Saccharomyces cerevisiae Ubiquitin-activating enzyme E1-like (UBA2) [P52488]

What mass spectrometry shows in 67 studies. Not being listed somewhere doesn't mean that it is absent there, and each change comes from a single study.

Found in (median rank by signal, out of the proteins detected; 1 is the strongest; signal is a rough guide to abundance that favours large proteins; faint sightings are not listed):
- cultured cells [#1400 of 3400 (62 studies, middle half 1100 to 1700)]
- meiotic cells [#1200 of 2600 (1 study)]

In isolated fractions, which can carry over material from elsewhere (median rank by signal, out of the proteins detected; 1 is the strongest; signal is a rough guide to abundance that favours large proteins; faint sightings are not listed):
- cultured cells, chromatin [#1200 of 4300 (2 studies, 1100 to 1300)]

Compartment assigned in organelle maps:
- nucleus [yeast cells]

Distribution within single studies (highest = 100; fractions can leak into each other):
- fractions of cultured cells: whole 100, crude membranes 21, ER membranes, Rtn1 immunoisolation 18, carbonate-washed membranes 18
- fractions of cultured cells: cytosol 100, 1,000 g pellet 9, 3,000 g pellet 8, 12,000 g pellet 7, down to 6,000 g pellet 5

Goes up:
- desiccated and rehydrated soluble fraction vs total lysate — clarified lysate of Saccharomyces cerevisiae BY4742 cells from log-phase culture — 1.5-fold (n=3)

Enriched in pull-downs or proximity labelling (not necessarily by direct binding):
- HA-PUB1 mutant N pull-down vs background control pull-down — anti-HA pull-downs from Saccharomyces cerevisiae cell lysates — 3-fold (n=5)

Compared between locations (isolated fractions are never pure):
- Elo3-isolated ER membranes vs whole cell lysate — Saccharomyces cerevisiae cells expressing Elo3 bait grown in SCD complete medium — 3.1-fold lower (n=3)
- Rtn1-isolated ER membranes vs whole cell lysate — Saccharomyces cerevisiae cells expressing Rtn1 bait grown in SCD complete medium — 3.3-fold lower (n=3)

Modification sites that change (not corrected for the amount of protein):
- S284 and/or T288 phosphorylation (P52488): PKA inhibitor vs untreated, under heat shock — Saccharomyces cerevisiae cells grown in SD medium — 5.5-fold lower (n=3)
- S284 and/or T288 phosphorylation (P52488): heat shock vs exponential growth, both untreated — Saccharomyces cerevisiae cells grown in SD medium — quantified only in heat shock untreated (n=3)
- S577 phosphorylation (P52488): nitrogen starvation vs exponential growth, wild type — Saccharomyces cerevisiae wild-type cells grown in synthetic dextrose complete medium — 1.9-fold higher (n=6)